## Latexin isoform X5 (lxn), Danio rerio [A0A8M2BGX5]

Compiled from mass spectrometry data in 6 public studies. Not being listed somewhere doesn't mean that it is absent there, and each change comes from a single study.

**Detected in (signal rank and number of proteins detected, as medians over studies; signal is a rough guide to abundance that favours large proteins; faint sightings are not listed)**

  gastrointestinal tract: no. 470 of 1700 (1 study)
  liver: no. 1900 of 5200 (1 study)
  sperm: no. 2500 of 4700 (1 study)
  atrium: no. 2700 of 5300 (1 study)
  larval trunk: no. 3200 of 5700 (1 study)
  ventricle: no. 3400 of 5000 (1 study)
  PAC2 cells: no. 3900 of 6400 (1 study)

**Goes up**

  day 14 (stationary phase) vs day 8 (exponential phase) [zebrafish PAC2 embryonic cell line cultured cells]: 2.1× (n=4)
  day 28 (late stationary phase) vs day 4 (early exponential phase) [zebrafish PAC2 embryonic cell line cultured cells]: 3.8× (n=3)
  day 18 (early stationary phase) vs day 7 (mid-exponential phase) [zebrafish PAC2 embryonic cell line cultured cells]: 4.2× (n=3)